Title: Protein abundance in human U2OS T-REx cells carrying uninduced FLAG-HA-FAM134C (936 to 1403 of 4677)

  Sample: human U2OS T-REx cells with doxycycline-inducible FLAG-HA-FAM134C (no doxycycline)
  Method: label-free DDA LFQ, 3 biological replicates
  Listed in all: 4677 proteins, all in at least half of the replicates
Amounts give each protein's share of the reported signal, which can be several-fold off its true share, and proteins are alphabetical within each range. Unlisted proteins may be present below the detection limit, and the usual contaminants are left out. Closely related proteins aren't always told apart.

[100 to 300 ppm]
  AASDHPPT L-aminoadipate-semialdehyde dehydrogenase-phosphopantetheinyl transferase
  ABCF1 ATP-binding cassette sub-family F member 1
  ACAA2 3-ketoacyl-CoA thiolase, mitochondrial
  ACADM Medium-chain specific acyl-CoA dehydrogenase, mitochondrial
  ACOT9 Acyl-coenzyme A thioesterase 9, mitochondrial
  ACP1 Low molecular weight phosphotyrosine protein phosphatase
  ACTB Actin, cytoplasmic 1
  ACTL6A Actin-like protein 6A
  ADSS2 Adenylosuccinate synthetase isozyme 2
  AIP AH receptor-interacting protein
  AK4 Adenylate kinase 4, mitochondrial
  ALDH2 Aldehyde dehydrogenase, mitochondrial
  ALDOC Fructose-bisphosphate aldolase C
  ALYREF THO complex subunit 4
  ANP32E Acidic leucine-rich nuclear phosphoprotein 32 family member E
  ANXA4 Annexin A4
  ANXA8L1/ANXA8 Annexin A8-like protein 1
  AP2A1 AP-2 complex subunit alpha-1
  AP2M1 AP-2 complex subunit mu
  ARPC2 Actin-related protein 2/3 complex subunit 2
  ATG3 Ubiquitin-like-conjugating enzyme ATG3
  ATP6V1E1 V-type proton ATPase subunit E 1
  BAG3 BAG family molecular chaperone regulator 3
  BAG6 Large proline-rich protein BAG6
  BAIAP2 BAR/IMD domain-containing adapter protein 2
  BCCIP BRCA2 and CDKN1A-interacting protein
  BMS1 Ribosome biogenesis protein BMS1 homolog
  BOLA2 BolA-like protein 2
  BOP1 Ribosome biogenesis protein BOP1
  BZW2 eIF5-mimic protein 1
  CAP2 Adenylyl cyclase-associated protein 2
  CAT Catalase
  CCDC124 Coiled-coil domain-containing protein 124
  CCDC6 Coiled-coil domain-containing protein 6
  CD2AP CD2-associated protein
  CD9 CD9 antigen
  CDK2 Cyclin-dependent kinase 2
  CHCHD2/CHCHD2P9 Coiled-coil-helix-coiled-coil-helix domain-containing protein 2
  CIAO1 Probable cytosolic iron-sulfur protein assembly protein CIAO1
  CKS2 Cyclin-dependent kinases regulatory subunit 2
  CNPY2 Canopy FGF signaling regulator 2
  COLGALT1 Procollagen galactosyltransferase 1
  COPE Coatomer subunit epsilon
  COPS2 COP9 signalosome complex subunit 2
  COPS6 COP9 signalosome complex subunit 6
  CORO1B Coronin-1B
  COX5A Cytochrome c oxidase subunit 5A, mitochondrial
  CPSF6 Cleavage and polyadenylation specificity factor subunit 6
  CRKL Crk-like protein
  CROCC Rootletin
  CRYAB Alpha-crystallin B chain
  CRYZ Quinone oxidoreductase
  CSTF3 Cleavage stimulation factor subunit 3
  CTSD Cathepsin D
  CUL4A Cullin-4A
  CYB5A Cytochrome b5
  CYC1 Cytochrome c1, heme protein, mitochondrial
  CYP51A1 Lanosterol 14-alpha demethylase
  DCTN3 Dynactin subunit 3
  DCTN4 Dynactin subunit 4
  DDT D-dopachrome decarboxylase
  DDX20 Probable ATP-dependent RNA helicase DDX20
  DDX21 Nucleolar RNA helicase 2
  DDX39A ATP-dependent RNA helicase DDX39A
  DDX42 ATP-dependent RNA helicase DDX42
  DFFA DNA fragmentation factor subunit alpha
  DIABLO Diablo IAP-binding mitochondrial protein
  DNAJB11 DnaJ homolog subfamily B member 11
  DNAJC9 DnaJ homolog subfamily C member 9
  DNMT1 DNA (cytosine-5)-methyltransferase 1
  DPM1 Dolichol-phosphate mannosyltransferase subunit 1
  DRG1 Developmentally-regulated GTP-binding protein 1
  DTYMK Thymidylate kinase
  DUSP3 Dual specificity protein phosphatase 3
  DYNC1I2 Cytoplasmic dynein 1 intermediate chain 2
  ECI1 Enoyl-CoA delta isomerase 1, mitochondrial
  EDC4 Enhancer of mRNA-decapping protein 4
  EEA1 Early endosome antigen 1
  EFHD2 EF-hand domain-containing protein D2
  EHD4 EH domain-containing protein 4
  EIF2B3 Translation initiation factor eIF2B subunit gamma
  EIF2B4 Translation initiation factor eIF2B subunit delta
  EIF2B5 Translation initiation factor eIF2B subunit epsilon
  EIF2S2 Eukaryotic translation initiation factor 2 subunit 2
  EIF3K Eukaryotic translation initiation factor 3 subunit K
  EMC1 ER membrane protein complex subunit 1
  ENSA Alpha-endosulfine
  ERBIN Erbin
  ERC1 ELKS/Rab6-interacting/CAST family member 1
  ETFB Electron transfer flavoprotein subunit beta
  EZHIP EZH inhibitory protein
  FADS2 Acyl-CoA 6-desaturase
  FAM50A Protein FAM50A
  FAM98B Protein FAM98B
  FARSB Phenylalanine--tRNA ligase beta subunit
  FKBP1A Peptidyl-prolyl cis-trans isomerase FKBP1A
  FLII Protein flightless-1 homolog
  FOXK1 Forkhead box protein K1
  GAA Lysosomal alpha-glucosidase
  GALNT2 Polypeptide N-acetylgalactosaminyltransferase 2
  GATD3 Glutamine amidotransferase-like class 1 domain-containing protein 3, mitochondrial
  GGCT Gamma-glutamylcyclotransferase
  GINS4 DNA replication complex GINS protein SLD5
  GMFB Glia maturation factor beta
  GMPPB Mannose-1-phosphate guanylyltransferase catalytic subunit beta
  H0Y858 Toll-like receptor 9
  H0YC42 Tumor protein D52
  H2AZ2/H2AZ1 Histone H2A.V
  HEXIM1 Protein HEXIM1
  HIP1R Huntingtin-interacting protein 1-related protein
  HMGB3 High mobility group protein B3
  HPRT1 Hypoxanthine-guanine phosphoribosyltransferase
  HSBP1 Heat shock factor-binding protein 1
  HSPBP1 Hsp70-binding protein 1
  IDH3B Isocitrate dehydrogenase [NAD] subunit beta, mitochondrial
  ILVBL 2-hydroxyacyl-CoA lyase 2
  IMMT MICOS complex subunit MIC60
  IPO9 Importin-9
  IST1 IST1 homolog
  IVD Isovaleryl-CoA dehydrogenase, mitochondrial
  KIF2C Kinesin-like protein KIF2C
  KLC1 Kinesin light chain 1
  KPNA4 Importin subunit alpha-3
  LAMP1 Lysosome-associated membrane glycoprotein 1
  LGALS3 Galectin-3
  LIG1 DNA ligase 1
  LMAN1 Protein ERGIC-53
  LMNB1 Lamin-B1
  LRPAP1 Alpha-2-macroglobulin receptor-associated protein
  LSM2 U6 snRNA-associated Sm-like protein LSm2
  LSM7 U6 snRNA-associated Sm-like protein LSm7
  LSS Lanosterol synthase
  MACF1 Microtubule-actin cross-linking factor 1, isoforms 1/2/3/4/5
  MAP1B Microtubule-associated protein 1B
  MAP2K3 Dual specificity mitogen-activated protein kinase kinase 3
  MAT2B Methionine adenosyltransferase 2 subunit beta
  MCMBP Mini-chromosome maintenance complex-binding protein
  MEMO1 Protein MEMO1
  MOB1A MOB kinase activator 1A
  MPST 3-mercaptopyruvate sulfurtransferase
  MRE11 Double-strand break repair protein MRE11
  MRPS34 Small ribosomal subunit protein mS34
  MTA2 Metastasis-associated protein MTA2
  MYDGF Myeloid-derived growth factor
  MYOF Myoferlin
  NAA10 N-alpha-acetyltransferase 10
  NAA50 N-alpha-acetyltransferase 50
  NAGK N-acetyl-D-glucosamine kinase
  NAPA Alpha-soluble NSF attachment protein
  NAPG Gamma-soluble NSF attachment protein
  NAXE NAD(P)H-hydrate epimerase
  NDRG3 Protein NDRG3
  NFKB2 Nuclear factor NF-kappa-B p100 subunit
  NHERF1 Na(+)/H(+) exchange regulatory cofactor NHE-RF1
  NIBAN2 Protein Niban 2
  NMD3 60S ribosomal export protein NMD3
  NMT1 Glycylpeptide N-tetradecanoyltransferase 1
  NRBP1 Nuclear receptor-binding protein
  NUDT1 Oxidized purine nucleoside triphosphate hydrolase
  NUDT5 ADP-sugar pyrophosphatase
  NUP155 Nuclear pore complex protein Nup155
  OCIAD2 OCIA domain-containing protein 2
  OGFR Opioid growth factor receptor
  OXCT1 Succinyl-CoA:3-ketoacid coenzyme A transferase 1, mitochondrial
  OXSR1 Serine/threonine-protein kinase OSR1
  PABPC4 Polyadenylate-binding protein 4
  PAFAH1B2 Platelet-activating factor acetylhydrolase IB subunit alpha2
  PAIP1 Polyadenylate-binding protein-interacting protein 1
  PCBD1 Pterin-4-alpha-carbinolamine dehydratase
  PDHB Pyruvate dehydrogenase E1 component subunit beta, mitochondrial
  PES1 Pescadillo homolog
  PFDN6 Prefoldin subunit 6
  PFN2 Profilin-2
  PGM2 Phosphopentomutase
  PLCB3 1-phosphatidylinositol 4,5-bisphosphate phosphodiesterase beta-3
  PLOD1 Procollagen-lysine,2-oxoglutarate 5-dioxygenase 1
  PLPBP Pyridoxal phosphate homeostasis protein
  PLXNB2 Plexin-B2
  PMPCB Mitochondrial-processing peptidase subunit beta
  POLA1 DNA polymerase alpha catalytic subunit
  POLD1 DNA polymerase delta catalytic subunit
  PPP1R13L RelA-associated inhibitor
  PPP1R7 Protein phosphatase 1 regulatory subunit 7
  PPP2R5E Serine/threonine-protein phosphatase 2A 56 kDa regulatory subunit epsilon isoform
  PPP3CA Protein phosphatase 3 catalytic subunit alpha
  PPP4R1 Serine/threonine-protein phosphatase 4 regulatory subunit 1
  PPP6C Serine/threonine-protein phosphatase 6 catalytic subunit
  PRIM2 DNA primase large subunit
  PRKAR1A cAMP-dependent protein kinase type I-alpha regulatory subunit
  PRKAR2A cAMP-dependent protein kinase type II-alpha regulatory subunit
  PRKCA Protein kinase C alpha type
  PRRC1 Protein PRRC1
  PSAT1 Phosphoserine aminotransferase
  PSMD4 26S proteasome non-ATPase regulatory subunit 4
  PSMD5 26S proteasome non-ATPase regulatory subunit 5
  PTGES2 Prostaglandin E synthase 2
  PTMS Parathymosin
  PTPN23 Tyrosine-protein phosphatase non-receptor type 23
  PTRH2 Peptidyl-tRNA hydrolase 2, mitochondrial
  PXN Paxillin
  PYCR2 Pyrroline-5-carboxylate reductase 2
  QPRT Nicotinate-nucleotide pyrophosphorylase [carboxylating]
  RAB14 Ras-related protein Rab-14
  RANBP2 E3 SUMO-protein ligase RanBP2
  RAP1B Ras-related protein Rap-1b
  RBM12 RNA-binding protein 12
  RBM25 RNA-binding protein 25
  RBM3 RNA-binding protein 3
  RBM4/RBM4B RNA-binding protein 4
  RBM8A RNA-binding protein 8A
  RDH11 Retinol dehydrogenase 11
  REPS1 RalBP1-associated Eps domain-containing protein 1
  REXO2 Oligoribonuclease, mitochondrial
  RFC2 Replication factor C subunit 2
  RFC4 Replication factor C subunit 4
  RNPEP Aminopeptidase B
  ROCK2 Rho-associated protein kinase 2
  RPA3 Replication protein A 14 kDa subunit
  RPE Ribulose-phosphate 3-epimerase
  RPIA Ribose-5-phosphate isomerase
  RPL36AL Ribosomal protein eL42-like
  RPL38 Large ribosomal subunit protein eL38
  RPS28 Small ribosomal subunit protein eS28
  RPS6KA1 Ribosomal protein S6 kinase alpha-1
  RRP12 RRP12-like protein
  S100A13 Protein S100-A13
  S100A2 Protein S100-A2
  SART3 Spliceosome associated factor 3, U4/U6 recycling protein
  SCFD1 Sec1 family domain-containing protein 1
  SCP2 Sterol carrier protein 2
  SDHB Succinate dehydrogenase [ubiquinone] iron-sulfur subunit, mitochondrial
  SEC13 Protein SEC13 homolog
  SEC23IP SEC23-interacting protein
  SEH1L Nucleoporin SEH1
  SEPHS1 Selenide, water dikinase 1
  SEPTIN10 Septin-10
  SF3A2 Splicing factor 3A subunit 2
  SF3B4 Splicing factor 3B subunit 4
  SGTA Small glutamine-rich tetratricopeptide repeat-containing protein alpha
  SLC1A5 Neutral amino acid transporter B(0)
  SLC25A6 ADP/ATP translocase 3
  SMARCA4 SWI/SNF-related matrix-associated actin-dependent regulator of chromatin subfamily A member 4
  SMARCC2 SWI/SNF complex subunit SMARCC2
  SMYD5 Protein-lysine N-trimethyltransferase SMYD5
  SNRPA1 U2 small nuclear ribonucleoprotein A'
  SNRPD3 Small nuclear ribonucleoprotein Sm D3
  SNX12 Sorting nexin-12
  SNX6 Sorting nexin-6
  SPAG5 Sperm-associated antigen 5
  SRPRA Signal recognition particle receptor subunit alpha
  SRRM2 Serine/arginine repetitive matrix protein 2
  SRSF2 Serine/arginine-rich splicing factor 2
  SRSF3 Serine/arginine-rich splicing factor 3
  SRSF6 Serine/arginine-rich splicing factor 6
  SSBP1 Single-stranded DNA-binding protein, mitochondrial
  STOML2 Stomatin-like protein 2, mitochondrial
  STRBP Spermatid perinuclear RNA-binding protein
  SUCLG2 Succinate--CoA ligase [GDP-forming] subunit beta, mitochondrial
  SWAP70 Switch-associated protein 70
  TATDN1 Deoxyribonuclease TATDN1
  TCOF1 Treacle protein
  TKFC Triokinase/FMN cyclase
  TMA7 Translation machinery-associated protein 7
  TMOD3 Tropomodulin-3
  TMX1 Thioredoxin-related transmembrane protein 1
  TNS3 Tensin-3
  TP53I3 Quinone oxidoreductase PIG3
  TRIO Triple functional domain protein
  TRMT10C tRNA methyltransferase 10 homolog C
  TSNAX Translin-associated protein X
  TXNDC17 Thioredoxin domain-containing protein 17
  U2AF1/U2AF1L4 Splicing factor U2AF 35 kDa subunit
  UBA3 NEDD8-activating enzyme E1 catalytic subunit
  UBAP2L Ubiquitin-associated protein 2-like
  UBE2M NEDD8-conjugating enzyme Ubc12
  UBE2O (E3-independent) E2 ubiquitin-conjugating enzyme
  UCHL3 Ubiquitin carboxyl-terminal hydrolase isozyme L3
  UFC1 Ubiquitin-fold modifier-conjugating enzyme 1
  UFD1 Ubiquitin recognition factor in ER-associated degradation protein 1
  UFM1 Ubiquitin-fold modifier 1
  UPF1 Regulator of nonsense transcripts 1
  UQCRC1 Cytochrome b-c1 complex subunit 1, mitochondrial
  UQCRC2 Cytochrome b-c1 complex subunit 2, mitochondrial
  USP11 Ubiquitin carboxyl-terminal hydrolase 11
  USP15 Ubiquitin carboxyl-terminal hydrolase 15
  USP47 Ubiquitin carboxyl-terminal hydrolase 47
  VDAC2 Non-selective voltage-gated ion channel VDAC2
  VPS29 Vacuolar protein sorting-associated protein 29
  WBP11 WW domain-binding protein 11
  WDR77 Methylosome protein WDR77
  WDR82 WD repeat-containing protein 82
  XPNPEP1 Xaa-Pro aminopeptidase 1
  XPO5 Exportin-5
  YTHDF2 YTH domain-containing family protein 2
  ZMPSTE24 CAAX prenyl protease 1 homolog
  ZWINT Outer kinetochore KNL1 complex subunit ZWINT

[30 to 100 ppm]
  AARSD1 Alanyl-tRNA editing protein Aarsd1
  ACACA Acetyl-CoA carboxylase 1
  ACOX1 Peroxisomal acyl-coenzyme A oxidase 1
  AIFM1 Apoptosis-inducing factor 1, mitochondrial
  AP1B1 AP-1 complex subunit beta-1
  AP3B1 AP-3 complex subunit beta-1
  APOL2 Apolipoprotein L2
  ARF4 ADP-ribosylation factor 4
  ATP5F1E/ATP5F1EP2 ATP synthase F(1) complex subunit epsilon, mitochondrial
  ATP5MK ATP synthase F(0) complex subunit k, mitochondrial
  ATP6V1C1 V-type proton ATPase subunit C 1
  BRAT1 Integrator complex assembly factor BRAT1
  CARM1 Histone-arginine methyltransferase CARM1
  CAST Calpastatin
  CBFB Core-binding factor subunit beta
  CBX3 Chromobox protein homolog 3
  CCAR1 Cell division cycle and apoptosis regulator protein 1
  CCNB1 G2/mitotic-specific cyclin-B1
  CHMP4B Charged multivesicular body protein 4b
  CIT Citron Rho-interacting kinase
  CKS1B Cyclin-dependent kinases regulatory subunit 1
  CLIP1 CAP-Gly domain-containing linker protein 1
  CLPX ATP-dependent clpX-like chaperone, mitochondrial
  CNOT1 CCR4-NOT transcription complex subunit 1
  COMT Catechol O-methyltransferase
  COPS5 COP9 signalosome complex subunit 5
  COPS8 COP9 signalosome complex subunit 8
  COPZ1 Coatomer subunit zeta-1
  CORO7 Coronin-7
  CPSF3 Cleavage and polyadenylation specificity factor subunit 3
  CPSF7 Cleavage and polyadenylation specificity factor subunit 7
  CRABP2 Cellular retinoic acid-binding protein 2
  CSNK1A1 Casein kinase I isoform alpha
  CYCS Cytochrome c
  DAGLB Diacylglycerol lipase-beta
  DAP3 Small ribosomal subunit protein mS29
  DCTPP1 dCTP pyrophosphatase 1
  DCXR L-xylulose reductase
  DECR1 2,4-dienoyl-CoA reductase [(3E)-enoyl-CoA-producing], mitochondrial
  DENR Density-regulated protein
  DIS3 Exosome complex exonuclease RRP44
  DYNLL2 Dynein light chain 2, cytoplasmic
  EDF1 Endothelial differentiation-related factor 1
  EEF1E1 Eukaryotic translation elongation factor 1 epsilon-1
  EFL1 Elongation factor-like GTPase 1
  ERLIN1 Erlin-1
  EWSR1 RNA-binding protein EWS
  EXOC7 Exocyst complex component 7
  FAH Fumarylacetoacetase
  FAM136A Protein FAM136A
  FAU Ubiquitin-like FUBI-ribosomal protein eS30 fusion protein
  FDFT1 Squalene synthase
  FKBP2 Peptidyl-prolyl cis-trans isomerase FKBP2
  FTO Alpha-ketoglutarate-dependent dioxygenase FTO
  FUS RNA-binding protein FUS
  GALK1 Galactokinase
  GBF1 Golgi-specific brefeldin A-resistance guanine nucleotide exchange factor 1
  GFM1 Elongation factor G, mitochondrial
  GLG1 Golgi apparatus protein 1
  GPKOW G-patch domain and KOW motifs-containing protein
  GSN Gelsolin
  H1-10 Histone H1.10
  HEBP1 Heme-binding protein 1
  HMOX2 Heme oxygenase 2
  HSDL2 Hydroxysteroid dehydrogenase-like protein 2
  IFIT5 Interferon-induced protein with tetratricopeptide repeats 5
  IGBP1 Immunoglobulin-binding protein 1
  ILF2 Interleukin enhancer-binding factor 2
  IMPA1 Inositol monophosphatase 1
  ITGAV Integrin alpha-V
  JPT2 Jupiter microtubule associated homolog 2
  LETM1 Mitochondrial proton/calcium exchanger protein
  LMAN2 Vesicular integral-membrane protein VIP36
  LONP1 Lon protease homolog, mitochondrial
  LRRFIP1 Leucine-rich repeat flightless-interacting protein 1
  MESD LRP chaperone MESD
  MRC2 C-type mannose receptor 2
  MRPS22 Small ribosomal subunit protein mS22
  MRPS27 Small ribosomal subunit protein mS27
  MRPS9 Small ribosomal subunit protein uS9m
  MYCBP c-Myc-binding protein
  MYO6 Unconventional myosin-VI
  NAE1 NEDD8-activating enzyme E1 regulatory subunit
  NCOR2 Nuclear receptor corepressor 2
  NDRG1 Protein NDRG1
  NEDD8-MDP1 Magnesium-dependent phosphatase 1
  NHLRC2 NHL repeat-containing protein 2
  NIT2 Omega-amidase NIT2
  NOMO1/NOMO3 BOS complex subunit NOMO1
  NSDHL Sterol-4-alpha-carboxylate 3-dehydrogenase, decarboxylating
  NT5C2 Cytosolic purine 5'-nucleotidase
  NT5DC1 5'-nucleotidase domain-containing protein 1
  NUCB2 Nucleobindin-2
  NUF2 Kinetochore protein Nuf2
  NUP37 Nucleoporin Nup37
  OCIAD1 OCIA domain-containing protein 1
  OGT UDP-N-acetylglucosamine--peptide N-acetylglucosaminyltransferase 110 kDa subunit
  OPA1 Dynamin-like GTPase OPA1, mitochondrial
  OSBP Oxysterol-binding protein 1
  P4HA2 Prolyl 4-hydroxylase subunit alpha-2
  PDGFRB Platelet-derived growth factor receptor beta
  PDLIM5 PDZ and LIM domain protein 5
  PDLIM7 PDZ and LIM domain protein 7
  PITPNA Phosphatidylinositol transfer protein alpha isoform
  PLCG1 1-phosphatidylinositol 4,5-bisphosphate phosphodiesterase gamma-1
  PMM2 Phosphomannomutase 2
  PODXL Podocalyxin
  POFUT1 GDP-fucose protein O-fucosyltransferase 1
  PPFIBP1 Liprin-beta-1
  PPIH Peptidyl-prolyl cis-trans isomerase H
  PPP1CB Serine/threonine-protein phosphatase PP1-beta catalytic subunit
  PPP1R12A Protein phosphatase 1 regulatory subunit 12A
  PPP5C Serine/threonine-protein phosphatase 5
  PRIM1 DNA primase small subunit
  PRPSAP2 Phosphoribosyl pyrophosphate synthase-associated protein 2
  PTPN2 Tyrosine-protein phosphatase non-receptor type 2
  PTRHD1 Putative peptidyl-tRNA hydrolase PTRHD1
  PUS7 Pseudouridylate synthase 7 homolog
  RAB2A Ras-related protein Rab-2A
  RAB34 Ras-related protein Rab-34
  RAD50 DNA repair protein RAD50
  RAE1 mRNA export factor RAE1
  RANBP3 Ran-binding protein 3
  RAP1GDS1 Rap1 GTPase-GDP dissociation stimulator 1
  RBP1 Retinol-binding protein 1
  RCN2 Reticulocalbin-2
  REEP5 Receptor expression-enhancing protein 5
  RELA Transcription factor p65
  RFC5 Replication factor C subunit 5
  RNMT mRNA cap guanine-N(7) methyltransferase
  RPS27 Small ribosomal subunit protein eS27
  RSL1D1 Ribosomal L1 domain-containing protein 1
  RSU1 Ras suppressor protein 1
  RTN4 Reticulon-4
  S100A16 Protein S100-A16
  SAMHD1 Deoxynucleoside triphosphate triphosphohydrolase SAMHD1
  SCRIB Protein scribble homolog
  SEC16A Protein transport protein Sec16A
  SEPTIN8 Septin-8
  SGPL1 Sphingosine-1-phosphate lyase 1
  SLC25A13 Electrogenic aspartate/glutamate antiporter SLC25A13, mitochondrial
  SLC7A5 Large neutral amino acids transporter small subunit 1
  SLK STE20-like serine/threonine-protein kinase
  SMAP Small acidic protein
  SMARCC1 SWI/SNF complex subunit SMARCC1
  SNRNP70 U1 small nuclear ribonucleoprotein 70 kDa
  SNRPF Small nuclear ribonucleoprotein F
  SNW1 SNW domain-containing protein 1
  SNX1 Sorting nexin-1
  SNX3 Sorting nexin-3
  SNX5 Sorting nexin-5
  SPC24 Kinetochore protein Spc24
  SRPRB Signal recognition particle receptor subunit beta
  SRSF1 Serine/arginine-rich splicing factor 1
  SSR4 Translocon-associated protein subunit delta
  SUPT5H Transcription elongation factor SPT5
  TACC3 Transforming acidic coiled-coil-containing protein 3
  TBCD Tubulin-specific chaperone D
  TPP2 Tripeptidyl-peptidase 2
  TRIP10 Cdc42-interacting protein 4
  TRMT5 tRNA (guanine(37)-N(1))-methyltransferase
  TSFM Elongation factor Ts, mitochondrial
  TXNDC12 Thioredoxin domain-containing protein 12
  UBE2S Ubiquitin-conjugating enzyme E2 S
  UNC45A Protein unc-45 homolog A
  UTRN Utrophin
  VPS26A Vacuolar protein sorting-associated protein 26A
  VPS4B Vacuolar protein sorting-associated protein 4B
  WDR12 Ribosome biogenesis protein WDR12
  XPO7 Exportin-7
  YBX3 Y-box-binding protein 3
  YKT6 Synaptobrevin homolog YKT6